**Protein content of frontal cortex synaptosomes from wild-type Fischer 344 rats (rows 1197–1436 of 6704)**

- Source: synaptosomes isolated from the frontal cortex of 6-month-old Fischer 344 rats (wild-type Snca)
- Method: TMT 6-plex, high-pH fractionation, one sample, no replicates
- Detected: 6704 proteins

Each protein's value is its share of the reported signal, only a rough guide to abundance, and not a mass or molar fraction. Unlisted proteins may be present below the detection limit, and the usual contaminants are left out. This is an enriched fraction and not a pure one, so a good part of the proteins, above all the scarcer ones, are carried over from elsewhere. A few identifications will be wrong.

| gene | protein | amount (%) | usual location |
| --- | --- | --- | --- |
| Rmdn1 | Regulator of microtubule dynamics protein 1 | 0.021 | cytoplasm and cytoskeleton |
| H2bc1 | Histone H2B type 1 | 0.021 | nucleus and chromosome |
| Vac14 | Protein VAC14 homolog | 0.021 | endosome membrane and microsome membrane |
| Ubxn6 | UBX domain protein 6 | 0.021 |  |
| Itsn2 | Intersectin 2 | 0.021 |  |
| Uba6 | Ubiquitin-like modifier-activating enzyme 6 | 0.021 |  |
| Sort1 | Sortilin | 0.021 | Golgi and endosome membrane |
| Sod1 | Superoxide dismutase [Cu-Zn] | 0.021 | cytoplasm and nucleus |
| Cat | Catalase | 0.021 | peroxisome |
| Scrn1 | Secernin-1 | 0.021 | cytoplasm |
| Sema4a | Semaphorin-4A | 0.021 |  |
| Epha5 | Ephrin type-A receptor 5 | 0.021 | cell membrane and cell projection |
| Cpne1 | Copine-1 | 0.021 | nucleus and cytoplasm |
| Gart | Trifunctional purine biosynthetic protein adenosine-3 | 0.021 |  |
| Prrt3 | Proline-rich transmembrane protein 3 | 0.021 |  |
| Arcn1 | Coatomer subunit delta | 0.021 | cytoplasm and Golgi |
| Ide | Insulin-degrading enzyme | 0.021 | cytoplasm and cytosol |
| Vps8 | VPS8 subunit of CORVET complex | 0.021 |  |
| Rhog | Rho-related GTP-binding protein RhoG | 0.021 |  |
| Synpr | Synaptoporin | 0.021 | cytoplasmic vesicle and secretory vesicle |
| Ckap4 | Cytoskeleton-associated protein 4 | 0.021 |  |
| Reep5 | Receptor expression-enhancing protein 5 | 0.021 | endoplasmic reticulum and sarcoplasmic reticulum membrane |
| Me1 | Malic enzyme | 0.021 |  |
| Rpl6 | Large ribosomal subunit protein eL6 | 0.021 | cytoplasm and cytosol |
| Rab8a | Ras-related protein Rab-8A | 0.021 | cell membrane and Golgi |
| Hacd3 | Very-long-chain (3R)-3-hydroxyacyl-CoA dehydratase | 0.021 |  |
| Ppp2r5d | Serine/threonine-protein phosphatase 2A 56 kDa regulatory subunit | 0.021 |  |
| Wdr44 | WD repeat-containing protein 44 | 0.021 | cytoplasm and cytosol |
| Cyb5r3 | NADH-cytochrome b5 reductase 3 | 0.021 | endoplasmic reticulum and mitochondrion |
| Pitrm1 | Presequence protease, mitochondrial | 0.021 |  |
| Specc1 | Sperm antigen with calponin homology and coiled-coil domains 1 | 0.021 |  |
| Hgs | Hepatocyte growth factor-regulated tyrosine kinase substrate | 0.021 | cytoplasm and early endosome membrane |
| Ppp1r7 | Protein phosphatase 1 regulatory subunit 7 | 0.021 | nucleus |
| Csnk2a2 | Casein kinase II subunit alpha | 0.021 |  |
| Tpm1 | Tropomyosin alpha-1 chain | 0.021 | cytoplasm and cytoskeleton |
| Trappc11 | Trafficking protein particle complex subunit 11 | 0.02 |  |
| Mag | Myelin-associated glycoprotein | 0.02 | cell membrane and membrane raft |
| Stx7 | Syntaxin-7 | 0.02 | early endosome membrane |
| Rpl34 | Large ribosomal subunit protein eL34 | 0.02 | cytoplasm and cytosol |
| Dock7 | Dedicator of cytokinesis 7 | 0.02 |  |
| Cacna1b | Voltage-dependent N-type calcium channel subunit alpha | 0.02 |  |
| Slc25a10 | Mitochondrial dicarboxylate carrier | 0.02 | mitochondrion |
| Mpc2 | Mitochondrial pyruvate carrier 2 | 0.02 | mitochondrion |
| Gcdh | Glutaryl-CoA dehydrogenase, mitochondrial | 0.02 |  |
| Celf2 | CUGBP Elav-like family member 2 | 0.02 | nucleus and cytoplasm |
| Apoo | MICOS complex subunit | 0.02 |  |
| Hibch | 3-hydroxyisobutyryl-CoA hydrolase, mitochondrial | 0.02 | mitochondrion |
| Plcb4 | 1-phosphatidylinositol 4,5-bisphosphate phosphodiesterase beta-4 | 0.02 | cell membrane |
| Grip1 | Glutamate receptor-interacting protein 1 | 0.02 | cytoplasmic vesicle and perikaryon |
| Arhgap23 | Rho GTPase activating protein 23 | 0.02 |  |
| Atp9a | Phospholipid-transporting ATPase | 0.02 |  |
| Chp1 | Calcineurin B homologous protein 1 | 0.02 | nucleus and cytoplasm |
| Ykt6 | Synaptobrevin homolog YKT6 | 0.02 | cytoplasm and cytosol |
| Abcb8 | Mitochondrial potassium channel ATP-binding subunit | 0.02 | mitochondrion |
| Pgm3 | Phosphoacetylglucosamine mutase | 0.02 |  |
| Mapk10 | Mitogen-activated protein kinase 10 | 0.02 | cytoplasm and membrane |
| Pam | Peptidylglycine alpha-amidating monooxygenase | 0.02 | cytoplasmic vesicle and secretory vesicle membrane |
| Ppp2r4 | Serine/threonine-protein phosphatase 2A activator | 0.02 |  |
| Pcdh9 | Protocadherin 9 | 0.02 |  |
| Magi1 | Membrane-associated guanylate kinase, WW and PDZ domain-containing protein 1 | 0.02 | cell junction and tight junction |
| Ncs1 | Neuronal calcium sensor 1 | 0.02 | Golgi and postsynaptic density |
| Cmpk2 | UMP-CMP kinase 2, mitochondrial | 0.02 |  |
| Sarm1 | NAD(+) hydrolase SARM1 | 0.02 | cytoplasm and cell projection |
| Tmx3 | Protein disulfide-isomerase TMX3 | 0.02 |  |
| Acox1 | Peroxisomal acyl-coenzyme A oxidase 1 | 0.02 | peroxisome |
| Stt3b | Dolichyl-diphosphooligosaccharide--protein glycosyltransferase subunit STT3B | 0.02 |  |
| Vps11 | Vacuolar protein sorting-associated protein 11 homolog | 0.02 |  |
| Kif21b | Kinesin-like protein KIF21B | 0.02 | cytoplasm and cytoskeleton |
| Ngef | Ephexin-1 | 0.02 | cytoplasm and membrane |
| Herc4 | Probable E3 ubiquitin-protein ligase HERC4 | 0.02 | cytoplasm and cytosol |
| Slc25a1 | Tricarboxylate transport protein, mitochondrial | 0.02 | mitochondrion |
| C1qbp | Complement component 1 Q subcomponent-binding protein, mitochondrial | 0.02 | mitochondrion and nucleus |
| Prkar1a | cAMP-dependent protein kinase type I-alpha regulatory subunit | 0.02 | cell membrane |
| Ipo9 | Importin 9 | 0.02 |  |
| Cox5b | Cytochrome c oxidase subunit 5B, mitochondrial | 0.02 | mitochondrion |
| Aldh3a2 | Aldehyde dehydrogenase family 3 member A2 | 0.02 | microsome membrane and endoplasmic reticulum |
| Pon2 | Serum paraoxonase/arylesterase 2 | 0.02 | membrane |
| Cryzl1 | Crystallin zeta like 1 | 0.02 |  |
| Nisch | Nischarin | 0.02 | cell membrane and cytoplasm |
| Gabra3 | Gamma-aminobutyric acid receptor subunit alpha-3 | 0.02 | postsynaptic cell membrane and cell membrane |
| Tecpr1 | Tectonin beta-propeller repeat-containing protein 1 | 0.02 | cytoplasmic vesicle and autophagosome membrane |
| Arhgef11 | Rho guanine nucleotide exchange factor 11 | 0.02 |  |
| Impact | Protein IMPACT | 0.02 | cytoplasm |
| Acss1 | Acetyl-coenzyme A synthetase | 0.02 |  |
| Tsg101 | Tumor susceptibility gene 101 protein | 0.02 | cytoplasm and early endosome membrane |
| Cyld | Ubiquitin carboxyl-terminal hydrolase CYLD | 0.02 | cytoplasm and perinuclear region |
| Txnl1 | Thioredoxin-like protein 1 | 0.02 | cytoplasm and nucleus |
| Lcp1 | Lymphocyte cytosolic protein 1 | 0.02 |  |
| Ncald | Neurocalcin-delta | 0.02 |  |
| Flii | Protein flightless-1 homolog | 0.02 |  |
| Elp2 | Elongator complex protein 2 | 0.02 | cytoplasm and nucleus |
| Mon2 | Protein MON2 homolog | 0.02 |  |
| Osbpl10 | Oxysterol-binding protein | 0.02 |  |
| Aldh9a1 | 4-trimethylaminobutyraldehyde dehydrogenase | 0.02 | cytoplasm and cytosol |
| Csnk2a1 | Casein kinase II subunit alpha | 0.02 | nucleus |
| Vps26b | VPS26 retromer complex component B | 0.02 |  |
| Ppp2r2a | Serine/threonine-protein phosphatase 2A 55 kDa regulatory subunit B alpha isoform | 0.02 |  |
| Rapgef4 | Rap guanine nucleotide exchange factor 4 | 0.02 |  |
| Pik3r1 | Phosphatidylinositol 3-kinase regulatory subunit alpha | 0.02 |  |
| Rab18 | Ras-related protein Rab-18 | 0.02 | endoplasmic reticulum and Golgi |
| Snx5 | Sorting nexin-5 | 0.02 | endosome and early endosome |
| Ndufa11 | NADH dehydrogenase [ubiquinone] 1 alpha subcomplex subunit 11 | 0.02 | mitochondrion |
| Fkbp4 | Peptidyl-prolyl cis-trans isomerase FKBP4 | 0.019 | cytoplasm and cytosol |
| Nlrx1 | NLR family member X1 | 0.019 | mitochondrion |
| Psmd6 | 26S proteasome non-ATPase regulatory subunit 6 | 0.019 |  |
| Rala | Ras-related protein Ral-A | 0.019 | cell membrane and cleavage furrow |
| Pitpnm1 | Membrane-associated phosphatidylinositol transfer protein 1 | 0.019 | cytoplasm and Golgi |
| Taok1 | Serine/threonine-protein kinase TAO1 | 0.019 | cytoplasm |
| Spag9 | C-Jun-amino-terminal kinase-interacting protein 4 | 0.019 |  |
| Uso1 | General vesicular transport factor p115 | 0.019 | cytoplasm and cytosol |
| Cars1 | Cysteine--tRNA ligase, cytoplasmic | 0.019 |  |
| Kars1 | Lysine--tRNA ligase | 0.019 | cytoplasm and cytosol |
| Atp13a1 | Endoplasmic reticulum transmembrane helix translocase | 0.019 |  |
| Rad23b | UV excision repair protein RAD23 homolog B | 0.019 | nucleus and cytoplasm |
| Rtcb | RNA-splicing ligase RtcB homolog | 0.019 | nucleus and cytoplasm |
| Vim | Vimentin | 0.019 | cytoplasm and cytoskeleton |
| Erp44 |  | 0.019 |  |
| Rps16 | Small ribosomal subunit protein uS9 | 0.019 | cytoplasm and nucleus |
| Nampt | Nicotinamide phosphoribosyltransferase | 0.019 | nucleus and cytoplasm |
| Vapa | Vesicle-associated membrane protein-associated protein A | 0.019 | endoplasmic reticulum and cell membrane |
| Ptges3 | Prostaglandin E synthase 3 | 0.019 | cytoplasm |
| Kpna1 | Importin subunit alpha-5 | 0.019 | cytoplasm and nucleus |
| Stxbp3 | Syntaxin binding protein 3 | 0.019 |  |
| Flna |  | 0.019 |  |
| Dock3 | Dedicator of cyto-kinesis 3 | 0.019 |  |
| Arhgap26 | Rho GTPase-activating protein 26 | 0.019 |  |
| Relch | RAB11-binding protein RELCH | 0.019 |  |
| Sgta | Small glutamine-rich tetratricopeptide repeat-containing protein alpha | 0.019 | cytoplasm and nucleus |
| Ppp1r9b | Neurabin-2 | 0.019 | cytoplasm and cytoskeleton |
| Tbc1d10b | TBC1 domain family, member 10b | 0.019 |  |
| Man2c1 | Alpha-mannosidase 2C1 | 0.019 | cytoplasm |
| Twf2 | Twinfilin actin-binding protein 2 | 0.019 |  |
| Snx3 | Sorting nexin-3 | 0.019 | early endosome and cytoplasmic vesicle |
| Lancl1 | Glutathione S-transferase LANCL1 | 0.019 | cytoplasm and cell membrane |
| Farsb | Phenylalanine--tRNA ligase beta subunit | 0.019 |  |
| Agap3 | ArfGAP with GTPase domain, ankyrin repeat and PH domain 3 | 0.019 |  |
| Stat1 | Signal transducer and activator of transcription | 0.019 |  |
| Rasal2 | RAS protein activator like 2 | 0.019 |  |
| Dip2c | Disco-interacting protein 2 homolog C | 0.019 |  |
| Nap1l1 | Nucleosome assembly protein 1-like 1 | 0.019 | nucleus and melanosome |
| Vars1 | Valine--tRNA ligase | 0.019 |  |
| Uba2 | SUMO-activating enzyme subunit 2 | 0.019 |  |
| Mgll | Monoglyceride lipase | 0.019 | cytoplasm and cytosol |
| Hnrnpm | Heterogeneous nuclear ribonucleoprotein M | 0.019 | nucleus |
| Inpp5j | Phosphatidylinositol 4,5-bisphosphate 5-phosphatase A | 0.019 | cytoplasm |
| Myh14 | Myosin heavy chain 14 | 0.019 |  |
| Atp6v1d | V-type proton ATPase subunit D | 0.019 |  |
| Acox3 | Peroxisomal acyl-coenzyme A oxidase 3 | 0.019 | peroxisome |
| Cdk17 | Cyclin-dependent kinase 17 | 0.019 |  |
| Ecpas | Ecm29 proteasome adaptor and scaffold | 0.019 |  |
| Clpx | ATP-dependent clpX-like chaperone, mitochondrial | 0.019 | mitochondrion |
| Purb | Transcriptional regulator protein Pur-beta | 0.019 | nucleus |
| Hcfc1 | Host cell factor 1 | 0.019 | cytoplasm and nucleus |
| Sncb | Beta-synuclein | 0.019 | cytoplasm |
| Magi2 | Membrane-associated guanylate kinase, WW and PDZ domain-containing protein 2 | 0.019 | cytoplasm and late endosome |
| Tsn | Translin | 0.019 |  |
| Skic2 | Superkiller complex protein 2 | 0.019 |  |
| Tomm40 | Mitochondrial import receptor subunit TOM40 homolog | 0.019 | mitochondrion |
| Limch1 | LIM and calponin homology domains 1 | 0.019 |  |
| Vamp2/Vamp3 | Vesicle-associated membrane protein 2 | 0.019 | cytoplasmic vesicle and secretory vesicle |
| Tjp2 | Tight junction protein 2 | 0.019 |  |
| Drg2 | Developmentally regulated GTP binding protein 2 | 0.019 |  |
| Pgap1 | GPI inositol-deacylase | 0.019 | endoplasmic reticulum |
| Scg2 | Secretogranin-2 | 0.019 | secreted |
| Sfnl1 | Similar to 14-3-3 protein sigma | 0.019 |  |
| Sema7a | Semaphorin-7A | 0.019 |  |
| Cstb | Cystatin-B | 0.019 | cytoplasm |
| Wipi2 | WD repeat domain phosphoinositide-interacting protein 2 | 0.019 | preautophagosomal structure membrane |
| Trappc9 | Trafficking protein particle complex subunit 9 | 0.019 |  |
| Mtmr2 | Phosphatidylinositol-3,5-bisphosphate 3-phosphatase MTMR2 | 0.019 |  |
| Cadm1 | Cell adhesion molecule 1 | 0.019 | cell membrane and synapse |
| Hadh | Hydroxyacyl-coenzyme A dehydrogenase, mitochondrial | 0.019 | mitochondrion |
| Prex2 | Phosphatidylinositol 3,4,5-trisphosphate-dependent Rac exchanger 2 protein | 0.019 |  |
| Anlnl1 | Anillin | 0.019 |  |
| Ywhaq | 14-3-3 protein theta | 0.019 | cytoplasm |
| Plxnd1 | Plexin-D1 | 0.019 |  |
| Actr3b | Actin related protein 3B | 0.019 |  |
| Tmx1 | Thioredoxin-related transmembrane protein 1 | 0.019 |  |
| Psmc1 | 26S proteasome regulatory subunit 4 | 0.019 | cytoplasm and nucleus |
| Synrg | Synergin gamma | 0.019 | cytoplasm and Golgi |
| Tmem30a | Cell cycle control protein 50A | 0.019 | membrane and Golgi |
| Tdrkh | Tudor and KH domain containing | 0.019 |  |
| Hsdl1 | Inactive hydroxysteroid dehydrogenase-like protein 1 | 0.019 | mitochondrion |
| A0A0G2K1L8 |  | 0.019 |  |
| Sfxn1 | Sideroflexin-1 | 0.018 | mitochondrion |
| Nans | N-acetylneuraminate-9-phosphate synthase | 0.018 |  |
| Rpsa | Small ribosomal subunit protein uS2 | 0.018 | cell membrane and cytoplasm |
| Cul2 | Cullin 2 | 0.018 |  |
| Stoml2 | Stomatin-like protein 2, mitochondrial | 0.018 | cell membrane and mitochondrion |
| Prune1 | Exopolyphosphatase PRUNE1 | 0.018 | cytoplasm and nucleus |
| Ptpra | Receptor-type tyrosine-protein phosphatase | 0.018 |  |
| Ddt | D-dopachrome decarboxylase | 0.018 | cytoplasm |
| Mecr | Enoyl-[acyl-carrier-protein] reductase, mitochondrial | 0.018 | mitochondrion and cytoplasm |
| Rps19 | Small ribosomal subunit protein eS19 | 0.018 | cytoplasm and nucleus |
| Hnrnpl | Heterogeneous nuclear ribonucleoprotein L | 0.018 | nucleus and nucleoplasm |
| Hbs1l | HBS1-like protein | 0.018 | cytoplasm |
| Fkbp3 | Peptidyl-prolyl cis-trans isomerase | 0.018 |  |
| Vps33b | Vacuolar protein sorting-associated protein 33B | 0.018 | late endosome membrane and lysosome |
| Qars1 | Glutamine--tRNA ligase | 0.018 | cytoplasm and cytosol |
| Grm1 | Metabotropic glutamate receptor 1 | 0.018 | cell membrane and postsynaptic cell membrane |
| Dmd | Dystrophin | 0.018 | cell membrane and sarcolemma |
| Mpp3 | MAGUK p55 subfamily member 3 | 0.018 | apical cell membrane and cell membrane |
| Csnk1g3 | Casein kinase I isoform gamma-3 | 0.018 | cytoplasm |
| A1m | Alpha-1-macroglobulin | 0.018 | secreted |
| Ube2m |  | 0.018 |  |
| Rpl21 | Large ribosomal subunit protein eL21 | 0.018 | cytoplasm and cytosol |
| Fahd1 | Oxaloacetate tautomerase FAHD1, mitochondrial | 0.018 | mitochondrion and cytoplasm |
| Nt5c3a | 5-nucleotidase | 0.018 |  |
| Spcs2 | Signal peptidase complex subunit 2 | 0.018 |  |
| Clcn6 | Chloride channel protein | 0.018 |  |
| Arfgef2 | Brefeldin A-inhibited guanine nucleotide-exchange protein 2 | 0.018 | cytoplasm and membrane |
| Mapre1 | Microtubule-associated protein RP/EB family member 1 | 0.018 | cytoplasm and cytoskeleton |
| Numbl | Numb-like protein | 0.018 | cytoplasm |
| Katnb1 | Katanin p80 WD40 repeat-containing subunit B1 | 0.018 |  |
| Spta1 | Spectrin alpha chain, erythrocytic 1 | 0.018 |  |
| Dnajb4 | DnaJ heat shock protein family (Hsp40) member B4 | 0.018 |  |
| Stx12 | Syntaxin-12 | 0.018 | endosome membrane and Golgi |
| Lamp2 | Lysosome-associated membrane glycoprotein 2 | 0.018 | lysosome and endosome membrane |
| Hnrnpk | Heterogeneous nuclear ribonucleoprotein K | 0.018 | cytoplasm and nucleus |
| Hmgcl | Hydroxymethylglutaryl-CoA lyase, mitochondrial | 0.018 | mitochondrion and peroxisome |
| Prex1 | Phosphatidylinositol-3,4,5-trisphosphate-dependent Rac exchange factor 1 | 0.018 |  |
| Ggt7 | Glutathione hydrolase 7 | 0.018 | membrane |
| Sae1 | SUMO-activating enzyme subunit 1 | 0.018 | nucleus |
| Arfgef3 | ARFGEF family member 3 | 0.018 |  |
| Arpc5 | Actin-related protein 2/3 complex subunit 5 | 0.018 | cytoplasm and cytoskeleton |
| Slc4a1 | Band 3 anion transport protein | 0.018 | cell membrane and basolateral cell membrane |
| Rps8 | Small ribosomal subunit protein eS8 | 0.018 | cytoplasm and membrane |
| Chmp4bl1 | Chromatin modifying protein 4B-like 1 | 0.018 |  |
| Arhgef12 | Rho guanine nucleotide exchange factor 12 | 0.018 |  |
| Rdx | Radixin | 0.018 |  |
| Adk | Adenosine kinase | 0.018 | nucleus |
| Nmt2 | Glycylpeptide N-tetradecanoyltransferase | 0.018 |  |
| Rab27b | Ras-related protein Rab-27B | 0.018 | membrane and late endosome |
| Elob | Elongin-B | 0.018 | nucleus |
| Aldh18a1 |  | 0.018 |  |
| Syt17 | Synaptotagmin-17 | 0.018 | membrane |
| Nrdc | Nardilysin | 0.018 | mitochondrion and cell projection |
| Slc12a6 | Solute carrier family 12, member 6 | 0.018 |  |
| Nipsnap3b | Nipsnap homolog 3A (C. elegans) | 0.018 |  |
| Ppt1 | Palmitoyl-protein thioesterase 1 | 0.018 | lysosome and secreted |